Trichomonas vaginalis TVAG_455090 (Mitochondrial carrier protein) [A2FMX1]

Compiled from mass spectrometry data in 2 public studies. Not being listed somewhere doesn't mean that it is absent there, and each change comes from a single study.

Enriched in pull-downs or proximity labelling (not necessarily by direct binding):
- anti-HA pull-downs from Trichomonas vaginalis T1 cells; HA-Porin2 pull-down vs wild-type control pull-down: 2.1-fold (n=3)
- anti-HA pull-downs from isolated hydrogenosomes of Trichomonas vaginalis; HA-tagged TVAG_061900 pull-down vs untagged parent strain: 11-fold (n=3)
- anti-HA pull-downs from isolated hydrogenosomes of Trichomonas vaginalis; HA-tagged TVAG_370860 pull-down vs untagged parent strain: 8.5-fold (n=3)